Proteins co-immunoprecipitated with HDAC6 from cytochalasin D-treated mouse fibroblasts, wild type versus HDAC6 knockout

HDAC6 is a mainly cytoplasmic deacetylase that removes acetyl groups from α-tubulin and cortactin and binds both actin- and microtubule-associated partners. Wild-type and HDAC6 knockout mouse fibroblasts were treated with cytochalasin D, a drug that caps actin filaments and disrupts the actin cytoskeleton, and HDAC6 was immunoprecipitated from both. The knockout pull-down shows what the antibody and beads capture without the bait, so proteins higher in wild type are candidate HDAC6 partners.

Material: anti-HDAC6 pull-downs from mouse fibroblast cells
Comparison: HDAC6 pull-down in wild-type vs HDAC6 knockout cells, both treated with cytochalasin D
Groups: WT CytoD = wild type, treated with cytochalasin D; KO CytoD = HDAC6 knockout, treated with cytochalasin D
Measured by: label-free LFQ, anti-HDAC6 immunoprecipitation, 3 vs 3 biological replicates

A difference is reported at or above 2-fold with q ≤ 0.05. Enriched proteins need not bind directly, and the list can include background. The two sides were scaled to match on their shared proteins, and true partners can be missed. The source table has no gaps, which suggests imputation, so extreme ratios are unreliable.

Of 771 proteins tested, 69 were enriched.

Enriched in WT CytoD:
Tropomyosin beta chain (Tpm2): 790×, 3/3 agree; Myosin regulatory light polypeptide 9 (Myl9): 300×, 3/3 agree; Protein deacetylase HDAC6 (Hdac6): 290×, 3/3 agree; Cdc42 effector protein 1 (Cdc42ep1): 92×, 3/3 agree; Tropomyosin alpha-1 chain (Tpm1): 91×, 3/3 agree; Unconventional myosin-VIIa (Myo7a): 55×, 3/3 agree; Myosin regulatory light chain 12B (Myl12b): 50×, 3/3 agree; Unconventional myosin-XVIIIa (Myo18a): 45×, 3/3 agree; Tropomyosin alpha-4 chain (Tpm4): 41×, 3/3 agree; Myosin-14 (Myh14): 37×, 3/3 agree; Myosin-9 (Myh9): 37×, 3/3 agree; Myosin-11 (Myh11): 34×, 3/3 agree; Myosin, light chain 12A, regulatory, non-sarcomeric (Myl12a): 26×, 3/3 agree; Myosin light polypeptide 6 (Myl6): 24×, 3/3 agree; Leucine-rich repeat flightless-interacting protein 2 (Lrrfip2): 19×, 3/3 agree; Tropomyosin 3, gamma (Tpm3): 14×, 3/3 agree; Caldesmon 1 (Cald1): 11×, 3/3 agree.
Exosome complex exonuclease RRP44 (Dis3): 10×, 3/3 agree; Filamin-B (Flnb): 9.9×, 3/3 agree; BAG family molecular chaperone regulator 3 (Bag3): 9.8×, 3/3 agree; Signal recognition particle 14 kDa protein (Srp14): 9.6×, 3/3 agree; Zyxin (Zyx): 9.5×, 3/3 agree; Splicing factor, proline- and glutamine-rich (Sfpq): 9.2×, 3/3 agree; Bifunctional phosphoribosylaminoimidazole carboxylase/phosphoribosylaminoimidazole succinocarboxamide synthetase (Paics): 8.6×, 3/3 agree; Actin-binding LIM protein 1 (Ablim1): 8.5×, 3/3 agree; Calponin-2 (Cnn2): 8.5×, 3/3 agree; Glutaredoxin-3 (Glrx3): 8.3×, 3/3 agree; Myosin-10 (Myh10): 8.3×, 3/3 agree; Endoplasmin (Hsp90b1): 8.1×, 3/3 agree; Phosphoinositide 3-kinase regulatory subunit 4 (Pik3r4): 8×, 3/3 agree; Gamma-adducin (Add3): 7.8×, 3/3 agree; Ribosomal L1 domain-containing protein 1 (Rsl1d1): 7.7×, 3/3 agree; Endophilin-A2 (Sh3gl1): 6.6×, 3/3 agree; T-complex protein 1 subunit epsilon (Cct5): 6.3×, 3/3 agree.
Annexin A1 (Anxa1): 6.3×, 3/3 agree; Drebrin (Dbn1): 5.7×, 3/3 agree; Vigilin (Hdlbp): 5.3×, 3/3 agree; Scaffold protein ILK (Ilk): 4.9×, 3/3 agree; Chloride intracellular channel protein 1 (Clic1): 4.7×, 3/3 agree; Unconventional myosin-Ie (Myo1e): 4.5×, 3/3 agree; High mobility group protein B1 (Hmgb1): 4.5×, 3/3 agree; Cysteine and glycine-rich protein 1 (Csrp1): 4.3×, 3/3 agree; Muscleblind-like protein 2 (Mbnl2): 4×, 3/3 agree; Cytoplasmic dynein 1 heavy chain 1 (Dync1h1): 3.9×, 3/3 agree; Peroxiredoxin-1 (Prdx1): 3.8×, 3/3 agree; DNA replication licensing factor MCM3 (Mcm3): 3.7×, 3/3 agree; Pyruvate kinase PKM (Pkm): 3.6×, 3/3 agree; Histone H2A type 1-H (H2ac12/H2aj/H2ac20/…): 3.6×, 3/3 agree; Serpin H1 (Serpinh1): 3.3×, 3/3 agree; Prohibitin 1 (Phb1): 3.2×, 3/3 agree; Protein-glutamine gamma-glutamyltransferase 2 (Tgm2): 3.1×, 3/3 agree.
Peptidyl-prolyl cis-trans isomerase A (Ppia): 3.1×, 3/3 agree; Nucleolin (Ncl): 3×, 3/3 agree; Filamin-A (Flna): 2.9×, 3/3 agree; Actin, alpha cardiac muscle 1 (Actc1/Acta1): 2.8×, 3/3 agree; Elongation factor 1-alpha 1 (Eef1a1): 2.8×, 3/3 agree; Histone H2B type 1-C/E/G (H2bc4/H2bc18/H2bc9/…): 2.8×, 3/3 agree; Glyceraldehyde-3-phosphate dehydrogenase (Gapdh): 2.7×, 3/3 agree; Barrier-to-autointegration factor (Banf1): 2.4×, 3/3 agree; Tubulin beta-4B chain (Tubb4b): 2.3×, 3/3 agree; Elongation factor 1-beta (Eef1b): 2.2×, 3/3 agree; Eukaryotic translation initiation factor 3 subunit I (Eif3i): 2.2×, 3/3 agree; Elongation factor 2 (Eef2): 2.2×, 3/3 agree; Cytoskeleton-associated protein 4 (Ckap4): 2.2×, 3/3 agree; Histone H4 (H4c1): 2.1×, 3/3 agree; Transitional endoplasmic reticulum ATPase (Vcp): 2.1×, 3/3 agree; Actin, aortic smooth muscle (Acta2/Actg2): 2.1×, 3/3 agree; DnaJ homolog subfamily C member 2 (Dnajc2): 2.1×, 3/3 agree.
Lactadherin (Mfge8): 2×, 3/3 agree.

Non-muscle myosin II heavy chains (Myh9, Myh10, Myh14), their regulatory light chains and tropomyosins 1 to 4 dominate the enriched proteins, together with caldesmon and calponin-2, pointing to actomyosin bundles. Because wild-type and knockout cells are separate lines, some differences may also reflect how much of a protein each line makes.